Homo sapiens PCDHB11 (Protocadherin beta-11) [Q9Y5F2]

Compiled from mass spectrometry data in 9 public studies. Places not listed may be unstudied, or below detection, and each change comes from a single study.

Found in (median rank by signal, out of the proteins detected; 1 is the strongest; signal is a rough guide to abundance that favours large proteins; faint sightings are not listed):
• A673 cells  rank 3400 of 6300 (1 study)
• COR-L24 cells  rank 4600 of 8500 (1 study)
• TT cells  rank 4600 of 8100 (1 study)
• HEK293 cells  rank 5300 of 11000 (1 study)
• U2OS cells  rank 5600 of 8000 (1 study)

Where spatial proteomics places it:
• plasma membrane  iNeurons

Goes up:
• PNPLA3-I148M vs wild-type PNPLA3 [human Hep3B hepatoma cells with endogenous PNPLA3 (HiBiT-tagged)]: 1.3x (n=8)
• TGFb vs serum-free medium alone [human LX2 hepatic stellate cells]: 1.5x (n=3)
• chloroquine vs untreated [small extracellular vesicles from human triple-negative breast cancer cells]: 1.7x (n=3)
• chloroquine vs untreated, both in MAP1LC3B knockout [small extracellular vesicles from human triple-negative breast cancer cells]: 1.7x (n=2)

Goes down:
• vaccinia virus infection (18 h) vs mock [human HFFF-TERT fibroblasts, cell-surface glycoprotein enrichment]: 2.9x (n=2)